# hemB (Delta-aminolevulinic acid dehydratase), Clostridioides difficile

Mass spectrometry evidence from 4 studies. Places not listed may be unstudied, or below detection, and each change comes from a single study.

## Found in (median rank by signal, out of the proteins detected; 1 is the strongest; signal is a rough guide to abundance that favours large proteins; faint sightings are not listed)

  cultured cells (Clostridioides difficile with Agathobacter rectalis); #210 of 1700 (1 study)
  cultured cells; #290 of 1600 (3 studies, 160 to 440)

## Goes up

  Clostridioides difficile 630 grown anaerobically in mGAM medium; co-culture with Agathobacter rectalis vs mono-culture: 2.4× (n=4)

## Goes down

  spores of Clostridioides difficile 630 vs vegetative cells of Clostridioides difficile 630 grown in culture; spores vs vegetative cells: 2.8× (n=3)